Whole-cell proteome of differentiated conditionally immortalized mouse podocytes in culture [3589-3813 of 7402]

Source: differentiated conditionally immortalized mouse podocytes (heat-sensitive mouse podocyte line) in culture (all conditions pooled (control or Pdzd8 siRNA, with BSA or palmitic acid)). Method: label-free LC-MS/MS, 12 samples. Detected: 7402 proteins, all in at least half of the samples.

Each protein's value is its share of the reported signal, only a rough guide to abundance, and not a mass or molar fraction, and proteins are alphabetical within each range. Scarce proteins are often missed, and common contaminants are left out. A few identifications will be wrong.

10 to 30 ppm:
symbol,name
Aifm2,Ferroptosis suppressor protein 1
Ak3,"GTP:AMP phosphotransferase AK3, mitochondrial"
Ankmy2,Ankyrin repeat and MYND domain-containing protein 2
Ankzf1,tRNA endonuclease ANKZF1
Arrb1,Beta-arrestin-1
Avl9,Late secretory pathway protein AVL9 homolog
B4galt4,"Beta-1,4-galactosyltransferase 4"
Bad,Bcl2-associated agonist of cell death
Bcl9l,B-cell CLL/lymphoma 9-like protein
Bcs1l,Mitochondrial chaperone BCS1
Bltp3b,Bridge-like lipid transfer protein family member 3B
Cbfb,Core-binding factor subunit beta
Ccdc88a,Girdin
Cd68,Macrosialin
Chkb,Choline/ethanolamine kinase
Clcc1,Chloride channel CLIC-like protein 1
Clcn3,H(+)/Cl(-) exchange transporter 3
Clptm1l,Lipid scramblase CLPTM1L
Cnbp,CCHC-type zinc finger nucleic acid binding protein
Cnot7,CCR4-NOT transcription complex subunit 7
Cnot9,CCR4-NOT transcription complex subunit 9
Coa7,Cytochrome c oxidase assembly factor 7
Commd2,COMM domain-containing protein 2
Commd9,COMM domain-containing protein 9
Comp,Cartilage oligomeric matrix protein
Cplx2,Complexin-2
Crocc,Rootletin
Dcaf11,DDB1- and CUL4-associated factor 11
Dda1,DET1- and DDB1-associated protein 1
Ddr1,Epithelial discoidin domain-containing receptor 1
Ddx18,ATP-dependent RNA helicase DDX18
Dhrs7b,Dehydrogenase/reductase SDR family member 7B
Dnajb14,DnaJ homolog subfamily B member 14
Dnajc25,DnaJ homolog subfamily C member 25
Dnttip2,Deoxynucleotidyltransferase terminal-interacting protein 2
Dock8,Dedicator of cytokinesis protein 8
Dohh,Deoxyhypusine hydroxylase
Dph7,Diphthine methyltransferase
Dstyk,Dual serine/threonine and tyrosine protein kinase
Dusp3,Dual specificity protein phosphatase 3
Dvl2,Segment polarity protein dishevelled homolog DVL-2
Eefsec,Selenocysteine-specific elongation factor
Efnb2,Ephrin-B2
Eif1ad,Probable RNA-binding protein EIF1AD
Eif2b2,Translation initiation factor eIF2B subunit beta
Eif4ebp1,Eukaryotic translation initiation factor 4E-binding protein 1
Eml3,Echinoderm microtubule-associated protein-like 3
Ephb4,Ephrin type-B receptor 4
Erbb2,Receptor tyrosine-protein kinase erbB-2
Extl3,Exostosin-like 3
Fads3,Fatty acid desaturase 3
Fam162a,Protein FAM162A
Fam3c,Protein FAM3C
Farp2,"FERM, ARHGEF and pleckstrin domain-containing protein 2"
Fbxw8,F-box/WD repeat-containing protein 8
Fen1,Flap endonuclease 1
Fer,Tyrosine-protein kinase Fer
Fkbp14,Peptidyl-prolyl cis-trans isomerase FKBP14
Fkbp8,Peptidyl-prolyl cis-trans isomerase FKBP8
Flad1,FAD synthase
Focad,Focadhesin
Fzd7,Frizzled-7
Galnt10,Polypeptide N-acetylgalactosaminyltransferase 10
Ganc,Neutral alpha-glucosidase C
Gar1,H/ACA ribonucleoprotein complex subunit 1
Gnpnat1,Glucosamine 6-phosphate N-acetyltransferase
Gpsm1,G-protein-signaling modulator 1
Gtf3c2,General transcription factor 3C polypeptide 2
Gtpbp4,GTP-binding protein 4
H2az1,Histone H2A.Z
Hdac4,Histone deacetylase 4
Heatr6,HEAT repeat-containing protein 6
Hsd17b11,Estradiol 17-beta-dehydrogenase 11
Hsd17b7,3-keto-steroid reductase/17-beta-hydroxysteroid dehydrogenase 7
Hspa12a,Heat shock 70 kDa protein 12A
Igfbp5,Insulin-like growth factor-binding protein 5
Ilvbl,2-hydroxyacyl-CoA lyase 2
Insr,Insulin receptor
Irak4,Interleukin-1 receptor-associated kinase 4
Irs1,Insulin receptor substrate 1
Irs2,Insulin receptor substrate 2
Iscu,Iron-sulfur cluster assembly enzyme ISCU
Kat7,Histone acetyltransferase KAT7
Kdm3b,Lysine-specific demethylase 3B
Kdm5c,Lysine-specific demethylase 5C
Kif3b,Kinesin-like protein KIF3B
Klhdc4,Kelch domain-containing protein 4
Klhl42,Kelch-like protein 42
Large1,Xylosyl- and glucuronyltransferase LARGE1
Lclat1,Lysocardiolipin acyltransferase 1
Ldb1,LIM domain-binding protein 1
Lin7c,Protein lin-7 homolog C
Lmo7,LIM domain only 7
Lrch1,Leucine-rich repeat and calponin homology domain-containing protein 1
Lysmd1,LysM and putative peptidoglycan-binding domain-containing protein 1
Map3k7,Mitogen-activated protein kinase kinase kinase 7
Mavs,Mitochondrial antiviral-signaling protein
Mcrip1,Mapk-regulated corepressor-interacting protein 1
Meaf6,Chromatin modification-related protein MEAF6
Med1,Mediator of RNA polymerase II transcription subunit 1
Mettl13,eEF1A lysine and N-terminal methyltransferase
Mettl2,tRNA N(3)-cytidine methyltransferase METTL2
Mfn2,Mitofusin-2
Mgat2,"Alpha-1,6-mannosyl-glycoprotein 2-beta-N-acetylglucosaminyltransferase"
Mgrn1,E3 ubiquitin-protein ligase MGRN1
Mgst1,Microsomal glutathione S-transferase 1
Mid1,E3 ubiquitin-protein ligase Midline-1
Mmab,Corrinoid adenosyltransferase MMAB
Mmp19,Matrix metalloproteinase-19
Mrpl19,Large ribosomal subunit protein bL19m
Mrpl3,Large ribosomal subunit protein uL3m
Mrpl41,Large ribosomal subunit protein mL41
Mrpl45,Large ribosomal subunit protein mL45
Mrpl46,Large ribosomal subunit protein mL46
Mrps26,Small ribosomal subunit protein mS26
Mrrf,"Ribosome-recycling factor, mitochondrial"
Mtch2,Mitochondrial carrier homolog 2
Mthfr,Methylenetetrahydrofolate reductase (NADPH)
Mtmr3,"Phosphatidylinositol-3,5-bisphosphate 3-phosphatase MTMR3"
Mtr,Methionine synthase
Naa20,N-alpha-acetyltransferase 20
Ncdn,Neurochondrin
Ndufb3,NADH dehydrogenase [ubiquinone] 1 beta subcomplex subunit 3
Nedd1,Protein NEDD1
Nelfe,Negative elongation factor E
Nipsnap1,Protein NipSnap homolog 1
Nipsnap2,Protein NipSnap homolog 2
Nipsnap3b,Protein NipSnap homolog 3B
Nlrx1,NLR family member X1
Notch1,Neurogenic locus notch homolog protein 1
Nqo2,Ribosyldihydronicotinamide dehydrogenase [quinone]
Ntan1,Protein N-terminal asparagine amidohydrolase
Nudt3,Diphosphoinositol polyphosphate phosphohydrolase 1
Nudt7,Peroxisomal coenzyme A diphosphatase NUDT7
Ogfod1,Prolyl 3-hydroxylase OGFOD1
Osbpl2,Oxysterol-binding protein-related protein 2
Parg,Poly(ADP-ribose) glycohydrolase
Parva,Alpha-parvin
Pdhx,"Pyruvate dehydrogenase protein X component, mitochondrial"
Pdzd8,PDZ domain-containing protein 8
Peg3,Paternally-expressed gene 3 protein
Pex6,Peroxisomal ATPase PEX6
Pgs1,"CDP-diacylglycerol--glycerol-3-phosphate 3-phosphatidyltransferase, mitochondrial"
Pigg,GPI ethanolamine phosphate transferase 2
Pitpnc1,Cytoplasmic phosphatidylinositol transfer protein 1
Plcd3,"1-phosphatidylinositol 4,5-bisphosphate phosphodiesterase delta-3"
Plekhf2,Pleckstrin homology domain-containing family F member 2
Pomgnt2,"Protein O-linked-mannose beta-1,4-N-acetylglucosaminyltransferase 2"
Pop1,"Processing of 1, ribonuclease P/MRP family, (S. cerevisiae)"
Ppt1,Palmitoyl-protein thioesterase 1
Pptc7,Protein phosphatase PTC7 homolog
Psmf1,Proteasome inhibitor PI31 subunit
Ptar1,Protein prenyltransferase alpha subunit repeat containing 1
Ptges2,Prostaglandin E synthase 2
Pwp1,Periodic tryptophan protein 1 homolog
Qsox1,Sulfhydryl oxidase 1
Rab22a,Ras-related protein Rab-22A
Rabgap1l,Rab GTPase-activating protein 1-like
Rbbp6,E3 ubiquitin-protein ligase RBBP6
Rbm15b,Putative RNA-binding protein 15B
Rbm7,RNA-binding protein 7
Rbpj,Recombining binding protein suppressor of hairless
Rdh11,Retinol dehydrogenase 11
Rexo4,RNA exonuclease 4
Rgl3,Ral guanine nucleotide dissociation stimulator-like 3
Rnd3,Rho-related GTP-binding protein RhoE
Rnf126,E3 ubiquitin-protein ligase RNF126
Rnps1,RNA-binding protein with serine-rich domain 1
Rpl37a,Large ribosomal subunit protein eL43
Rpp30,Ribonuclease P protein subunit p30
Rprd1a,Regulation of nuclear pre-mRNA domain-containing protein 1A
Rps6ka4,Ribosomal protein S6 kinase alpha-4
Rtn4rl2,Reticulon-4 receptor-like 2
Rufy3,Protein RUFY3
Scaf11,SR-related CTD-associated factor 11
Scarb1,Scavenger receptor class B member 1
Sh3bgrl3,SH3 domain-binding glutamic acid-rich-like protein 3
Sh3d19,SH3 domain-containing protein 19
Sirt5,"NAD-dependent protein deacylase sirtuin-5, mitochondrial"
Slc30a1,Proton-coupled zinc antiporter SLC30A1
Slu7,Pre-mRNA-splicing factor SLU7
Smad3,Mothers against decapentaplegic homolog 3
Smg8,Nonsense-mediated mRNA decay factor SMG8
Srpk1,SRSF protein kinase 1
Ssc5d,Soluble scavenger receptor cysteine-rich domain-containing protein SSC5D
Ssh1,Protein phosphatase Slingshot homolog 1
Steap1,STEAP1 protein
Stk24,Serine/threonine-protein kinase 24
Strbp,Spermatid perinuclear RNA-binding protein
Stxbp6,Syntaxin-binding protein 6
Syf2,Pre-mRNA-splicing factor SYF2
Tbc1d24,TBC1 domain family member 24
Tbcc,Tubulin-specific chaperone C
Tep1,Telomerase protein component 1
Tgfbr3,Transforming growth factor beta receptor type 3
Tia1,Cytotoxic granule associated RNA binding protein TIA1
Tk2,"Thymidine kinase 2, mitochondrial"
Tle3,Transducin-like enhancer protein 3
Tm2d2,TM2 domain-containing protein 2
Tm9sf1,Transmembrane 9 superfamily member 1
Tnfaip3,Tumor necrosis factor alpha-induced protein 3
Trafd1,TRAF-type zinc finger domain-containing protein 1
Trmt5,tRNA (guanine(37)-N(1))-methyltransferase
Ttc33,Tetratricopeptide repeat protein 33
Txndc12,Thioredoxin domain-containing protein 12
Txnrd3,Thioredoxin reductase 3
Tyw1,S-adenosyl-L-methionine-dependent tRNA 4-demethylwyosine synthase TYW1
Ube2a,Ubiquitin-conjugating enzyme E2 A
Ube3b,Ubiquitin-protein ligase E3B
Ubp1,Upstream-binding protein 1
Ubqln4,Ubiquilin-4
Ubr5,E3 ubiquitin-protein ligase UBR5
Unc119,Protein unc-119 homolog A
Uqcrfs1,"Cytochrome b-c1 complex subunit Rieske, mitochondrial"
Uros,Uroporphyrinogen-III synthase
Usp40,Ubiquitin carboxyl-terminal hydrolase 40
Usp54,Ubiquitin carboxyl-terminal hydrolase 54
Usp6nl,USP6 N-terminal-like protein
Wac,WW domain-containing adapter protein with coiled-coil
Wdr3,WD repeat-containing protein 3
Wdr59,GATOR2 complex protein WDR59
Yipf3,Protein YIPF3
Zcchc8,Zinc finger CCHC domain-containing protein 8
Zftraf1,Zinc finger TRAF-type-containing protein 1
Zfyve26,Zinc finger FYVE domain-containing protein 26